== Rattus norvegicus Protein Srpr (Srpr) ==

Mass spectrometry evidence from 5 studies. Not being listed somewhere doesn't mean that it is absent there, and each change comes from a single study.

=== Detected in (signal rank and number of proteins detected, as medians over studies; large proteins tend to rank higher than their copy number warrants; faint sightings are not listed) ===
R28 cells  rank 590 of 4200 (1 study)
neurointermediate lobe of pituitary  rank 930 of 7800 (1 study)
cardiomyocytes  rank 1500 of 5500 (1 study)
oligodendrocyte precursor cells  rank 2100 of 3400 (1 study)

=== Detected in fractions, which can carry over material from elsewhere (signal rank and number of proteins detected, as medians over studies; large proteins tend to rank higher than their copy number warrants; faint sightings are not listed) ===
L6 myoblasts, membranes  rank 81 of 6200 (1 study)

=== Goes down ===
3 days of differentiation vs undifferentiated myoblasts, in membrane-enriched fraction of rat L6 myoblast cell line differentiated into myotubes: 1.9-fold (n=3)
7-day myotubes vs undifferentiated myoblasts, in membrane-enriched fraction of rat L6 myoblast cell line differentiated into myotubes: 2.1-fold (n=3)